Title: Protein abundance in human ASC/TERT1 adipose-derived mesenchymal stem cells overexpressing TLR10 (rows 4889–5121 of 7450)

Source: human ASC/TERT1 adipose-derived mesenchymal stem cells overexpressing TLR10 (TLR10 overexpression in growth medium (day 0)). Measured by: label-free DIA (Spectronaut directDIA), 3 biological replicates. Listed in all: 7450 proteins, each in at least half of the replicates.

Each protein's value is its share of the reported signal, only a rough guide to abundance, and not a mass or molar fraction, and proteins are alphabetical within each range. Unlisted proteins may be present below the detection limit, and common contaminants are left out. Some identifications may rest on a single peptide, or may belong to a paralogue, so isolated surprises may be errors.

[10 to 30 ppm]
• BBS2, BBSome complex member BBS2
• BIRC2, Baculoviral IAP repeat-containing protein 2
• BRI3, Membrane protein BRI3
• BTN2A1, Butyrophilin subfamily 2 member A1
• C3, Complement C3
• CCZ1B/CCZ1, Vacuolar fusion protein CCZ1 homolog B
• CNTRL, Centriolin
• COQ8A, Atypical kinase COQ8A, mitochondrial
• CORO1A, Coronin-1A
• DCP1A, mRNA-decapping enzyme 1A
• DHX16, Pre-mRNA-splicing factor ATP-dependent RNA helicase DHX16
• EXD2, Exonuclease 3'-5' domain-containing protein 2
• HELZ2, 3'-5' exoribonuclease HELZ2
• LIG1, DNA ligase 1
• LYRM2, LYR motif-containing protein 2
• NDUFAF8, NADH dehydrogenase [ubiquinone] 1 alpha subcomplex assembly factor 8
• NMRAL1, NmrA-like family domain-containing protein 1
• PIK3R2, Phosphatidylinositol 3-kinase regulatory subunit beta
• POLR1H, DNA-directed RNA polymerase I subunit RPA12
• PTCD1, Pentatricopeptide repeat-containing protein 1, mitochondrial
• RNF31, E3 ubiquitin-protein ligase RNF31
• RSPRY1, RING finger and SPRY domain-containing protein 1
• SPC24, Kinetochore protein Spc24
• UBE2G1, Ubiquitin-conjugating enzyme E2 G1
• UTP3, Something about silencing protein 10
• ZNF148, Zinc finger protein 148
• ZWILCH, Protein zwilch homolog

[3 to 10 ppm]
• ABCB10, ATP-binding cassette sub-family B member 10, mitochondrial
• ABCC4, ATP-binding cassette sub-family C member 4
• ABHD17B, Alpha/beta hydrolase domain-containing protein 17B
• ACBD6, Acyl-CoA-binding domain-containing protein 6
• ADAMTSL1, ADAMTS-like protein 1
• ADGRE5, Adhesion G protein-coupled receptor E5
• ANKRD28, Serine/threonine-protein phosphatase 6 regulatory ankyrin repeat subunit A
• ANKRD50, Ankyrin repeat domain-containing protein 50
• APOBEC3A/APOBEC3B, DNA dC->dU-editing enzyme APOBEC-3A
• APOBEC3C, DNA dC->dU-editing enzyme APOBEC-3C
• AQR, RNA helicase aquarius
• ARFRP1, ADP-ribosylation factor-related protein 1
• ARHGAP21, Rho GTPase-activating protein 21
• ARHGEF10L, Rho guanine nucleotide exchange factor 10-like protein
• ARID1A, AT-rich interactive domain-containing protein 1A
• ATAD3B, ATPase family AAA domain-containing protein 3B
• ATP13A3, Polyamine-transporting ATPase 13A3
• ATP9B, Probable phospholipid-transporting ATPase IIB
• ATRN, Attractin
• BBS7, BBSome complex member BBS7
• BBX, HMG box transcription factor BBX
• BCL9L, B-cell CLL/lymphoma 9-like protein
• BORCS5, BLOC-1-related complex subunit 5
• BRD1, Bromodomain-containing protein 1
• BTBD8, BTB/POZ domain-containing protein 8
• BUD23, 18S rRNA (guanine-N(7))-methyltransferase
• C1GALT1C1, C1GALT1-specific chaperone 1
• C1orf122, Uncharacterized protein C1orf122
• C1QTNF5, Complement C1q tumor necrosis factor-related protein 5
• C5orf22, UPF0489 protein C5orf22
• CBX1, Chromobox protein homolog 1
• CBX6, Chromobox protein homolog 6
• CC2D1B, Coiled-coil and C2 domain-containing protein 1B
• CD320, CD320 antigen
• CD55, Complement decay-accelerating factor
• CD99L2, CD99 antigen-like protein 2
• CDC42EP3, Cdc42 effector protein 3
• CDK17, Cyclin-dependent kinase 17
• CDK2, Cyclin-dependent kinase 2
• CISD3, CDGSH iron-sulfur domain-containing protein 3, mitochondrial
• CPEB4/CPEB2, Cytoplasmic polyadenylation element-binding protein 4
• CTDSPL2, CTD small phosphatase-like protein 2
• CUTC, Copper homeostasis protein cutC homolog
• CWC15, Spliceosome-associated protein CWC15 homolog
• DDX52, Probable ATP-dependent RNA helicase DDX52
• DHRS7B, Dehydrogenase/reductase SDR family member 7B
• DNAJC25, DnaJ homolog subfamily C member 25
• DNMT1, DNA (cytosine-5)-methyltransferase 1
• EARS2, Nondiscriminating glutamyl-tRNA synthetase EARS2, mitochondrial
• ECT2L, Epithelial cell-transforming sequence 2 oncogene-like
• EEF2K, Eukaryotic elongation factor 2 kinase
• EMC9, ER membrane protein complex subunit 9
• ENO3, Beta-enolase
• EPDR1, Mammalian ependymin-related protein 1
• F8A1, 40-kDa huntingtin-associated protein
• FBLN5, Fibulin-5
• FBXL18, F-box/LRR-repeat protein 18
• FCHSD2, F-BAR and double SH3 domains protein 2
• FCSK, L-fucose kinase
• FLAD1, FAD synthase
• FN3K, Fructosamine-3-kinase
• FURIN, Furin
• GALNT10, Polypeptide N-acetylgalactosaminyltransferase 10
• GFM2, Ribosome-releasing factor 2, mitochondrial
• GLE1, mRNA export factor GLE1
• GNAI1, Guanine nucleotide-binding protein G(i) subunit alpha-1
• GPS2, G protein pathway suppressor 2
• GPX7, Glutathione peroxidase 7
• GTF2H2, General transcription factor IIH subunit 2
• GTF3C1, General transcription factor 3C polypeptide 1
• HAUS8, HAUS augmin-like complex subunit 8
• HDDC3, Guanosine-3',5'-bis(diphosphate) 3'-pyrophosphohydrolase MESH1
• HNRNPLL, Heterogeneous nuclear ribonucleoprotein L-like
• HPF1, Histone PARylation factor 1
• HPS5, BLOC-2 complex member HPS5
• HTT, Huntingtin
• IBA57, Iron-sulfur cluster assembly factor IBA57, mitochondrial
• IFT22, Intraflagellar transport protein 22 homolog
• IL6ST, Interleukin-6 receptor subunit beta
• IMPACT, Protein IMPACT
• INPP5F, Phosphatidylinositide phosphatase SAC2
• IRF2BP1, Interferon regulatory factor 2-binding protein 1
• IRF2BP2, Interferon regulatory factor 2-binding protein 2
• ITGA11, Integrin alpha-11
• KIAA0319L, Dyslexia-associated protein KIAA0319-like protein
• KIAA1217, Sickle tail protein homolog
• KRR1, KRR1 small subunit processome component homolog
• LARP4, La-related protein 4
• LARP6, La-related protein 6
• LATS1, Serine/threonine-protein kinase LATS1
• LRRC41, Leucine-rich repeat-containing protein 41
• LRRC57, Leucine-rich repeat-containing protein 57
• LSM1, U6 snRNA-associated Sm-like protein LSm1
• LYRM7, Complex III assembly factor LYRM7
• MAGED1, Melanoma-associated antigen D1
• MANBA, Beta-mannosidase
• MBOAT2, Membrane-bound glycerophospholipid O-acyltransferase 2
• MED17, Mediator of RNA polymerase II transcription subunit 17
• MED22, Mediator of RNA polymerase II transcription subunit 22
• MED9, Mediator of RNA polymerase II transcription subunit 9
• METTL3, N(6)-adenosine-methyltransferase catalytic subunit METTL3
• MICOS10, MICOS complex subunit MIC10
• MICU1, Calcium uptake protein 1, mitochondrial
• MIF4GD, MIF4G domain-containing protein
• MRPL27, Large ribosomal subunit protein bL27m
• MRPL40, Large ribosomal subunit protein mL40
• MSH3, DNA mismatch repair protein Msh3
• MUC19, Mucin-19
• NATD1, Protein NATD1
• NAXD, ATP-dependent (S)-NAD(P)H-hydrate dehydratase
• NDC80, Kinetochore protein NDC80 homolog
• NDE1, Nuclear distribution protein nudE homolog 1
• NDUFAF4, NADH dehydrogenase [ubiquinone] 1 alpha subcomplex assembly factor 4
• NEK1, Serine/threonine-protein kinase Nek1
• NFAT5, Nuclear factor of activated T-cells 5
• NHERF2, Na(+)/H(+) exchange regulatory cofactor NHE-RF2
• NKRF, NF-kappa-B-repressing factor
• NLRP5, NACHT, LRR and PYD domains-containing protein 5
• NME6, Nucleoside diphosphate kinase 6
• NOA1, Nitric oxide-associated protein 1
• NOL11, Nucleolar protein 11
• NSMCE1, Non-structural maintenance of chromosomes element 1 homolog
• NSUN4, 5-cytosine rRNA methyltransferase NSUN4
• NUBP1, Cytosolic Fe-S cluster assembly factor NUBP1
• OSBPL11, Oxysterol-binding protein-related protein 11
• OSBPL2, Oxysterol-binding protein-related protein 2
• PARP12, Protein mono-ADP-ribosyltransferase PARP12
• PEX2, Peroxisome biogenesis factor 2
• PFKFB4, 6-phosphofructo-2-kinase/fructose-2,6-bisphosphatase 4
• PHETA2, Sesquipedalian-2
• PHRF1, PHD and RING finger domain-containing protein 1
• PIGU, GPI-anchor transamidase component PIGU
• PIK3R4, Phosphoinositide 3-kinase regulatory subunit 4
• PLEKHF2, Pleckstrin homology domain-containing family F member 2
• PLPP6, Polyisoprenoid diphosphate/phosphate phosphohydrolase PLPP6
• POLR1E, DNA-directed RNA polymerase I subunit RPA49
• POMP, Proteasome maturation protein
• POP7, Ribonuclease P protein subunit p20
• PPL, Periplakin
• PPM1B, Protein phosphatase 1B
• PPT1, Palmitoyl-protein thioesterase 1
• PTGES2, Prostaglandin E synthase 2
• RBMS2, RNA-binding motif, single-stranded-interacting protein 2
• REXO4, RNA exonuclease 4
• RIC1, Guanine nucleotide exchange factor subunit RIC1
• RICTOR, Rapamycin-insensitive companion of mTOR
• RINT1, RAD50-interacting protein 1
• RIPK2, Receptor-interacting serine/threonine-protein kinase 2
• RIPOR2, Rho family-interacting cell polarization regulator 2
• ROR2, Tyrosine-protein kinase transmembrane receptor ROR2
• RPF1, Ribosome production factor 1
• RPS19BP1, Active regulator of SIRT1
• RRAD, GTP-binding protein RAD
• SENP8, Sentrin-specific protease 8
• SH3BP4, SH3 domain-binding protein 4
• SHARPIN, Sharpin
• SIRT2, NAD-dependent protein deacetylase sirtuin-2
• SLC15A4, Solute carrier family 15 member 4
• SLC25A46, Mitochondrial outer membrane protein SLC25A46
• SLC30A5, Proton-coupled zinc antiporter SLC30A5
• SMARCA4, SWI/SNF-related matrix-associated actin-dependent regulator of chromatin subfamily A member 4
• SMIM12, Small integral membrane protein 12
• SPNS1, Protein spinster homolog 1
• SPTBN5, Spectrin beta chain, non-erythrocytic 5
• SRA1, Steroid receptor RNA activator 1
• SRGAP2, SLIT-ROBO Rho GTPase-activating protein 2
• SRPX2, Sushi repeat-containing protein SRPX2
• STAG1, Cohesin subunit SA-1
• SUDS3, Sin3 histone deacetylase corepressor complex component SDS3
• SYNGR1, Synaptogyrin-1
• TAF10, Transcription initiation factor TFIID subunit 10
• TAMM41, Phosphatidate cytidylyltransferase, mitochondrial
• TAPBPL, Tapasin-related protein
• TBC1D10A, TBC1 domain family member 10A
• TCAF1, TRPM8 channel-associated factor 1
• TDP2, Tyrosyl-DNA phosphodiesterase 2
• TEX10, Testis-expressed protein 10
• TMCO3, Transmembrane and coiled-coil domain-containing protein 3
• TMEM63B, Mechanosensitive cation channel TMEM63B
• TNRC6B, Trinucleotide repeat-containing gene 6B protein
• TP53BP2, Apoptosis-stimulating of p53 protein 2
• TPPP3, Tubulin polymerization-promoting protein family member 3
• TRIAP1, TP53-regulated inhibitor of apoptosis 1
• TRIM26, Tripartite motif-containing protein 26
• TRIM31, E3 ubiquitin-protein ligase TRIM31
• TRMT11, tRNA (guanine(10)-N(2))-methyltransferase TRMT11
• TSC1, Hamartin
• TSEN15, tRNA-splicing endonuclease subunit Sen15
• TSGA10, Testis-specific gene 10 protein
• TTC5, Tetratricopeptide repeat protein 5
• TTLL13, Tubulin polyglutamylase TTLL13
• TXNRD3, Thioredoxin reductase 3
• UBAP1, Ubiquitin-associated protein 1
• UBE2F, NEDD8-conjugating enzyme UBE2F
• UBE2G2, Ubiquitin-conjugating enzyme E2 G2
• UQCR11, Cytochrome b-c1 complex subunit 10
• VSNL1, Visinin-like protein 1
• WDR19, WD repeat-containing protein 19
• WDR74, WD repeat-containing protein 74
• WIZ, Protein Wiz
• ZC3H11A, Zinc finger CCCH domain-containing protein 11A
• ZFYVE26, Zinc finger FYVE domain-containing protein 26
• ZMYM4, Zinc finger MYM-type protein 4
• ZNF280C, Zinc finger protein 280C
• ZNF30, Zinc finger protein 30
• ZNF629, Zinc finger protein 629